**Sus scrofa SZRD1 SUZ RNA binding domain containing 1**

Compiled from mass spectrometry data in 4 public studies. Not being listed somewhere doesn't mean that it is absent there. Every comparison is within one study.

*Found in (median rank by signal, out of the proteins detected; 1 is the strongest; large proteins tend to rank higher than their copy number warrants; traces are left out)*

• skeletal muscle: rank 210 of 780 (1 study)
• liver: rank 2900 of 5600 (1 study)
• pancreatic ductal organoids: rank 3900 of 8300 (1 study)
• endometrium: rank 3200 of 5100 (1 study)